Title: CYP71B11 Cytochrome P450 71B11, Arabidopsis thaliana

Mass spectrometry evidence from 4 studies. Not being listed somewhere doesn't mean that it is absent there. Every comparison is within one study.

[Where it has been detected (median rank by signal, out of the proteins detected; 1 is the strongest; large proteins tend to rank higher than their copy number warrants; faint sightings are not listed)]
  root	no. 780 of 7800 (2 studies, 540 to 1000)

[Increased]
  ciaf1-1 mutant vs wild type Col-0 [leaves of mature rosette of Arabidopsis thaliana]: 1.4× (n=2)
  pNHP1 line vs wild type [leaves of 28-day-old Arabidopsis thaliana plants]: 3.8× (n=3)
  pNHP2 line vs wild type [leaves of 28-day-old Arabidopsis thaliana plants]: 2.8× (n=3)
  10 mM KNO3 vs 1 mM KNO3, in nlp7 mutant [roots of 11-day-old Arabidopsis thaliana seedlings]: 1.8× (n=4)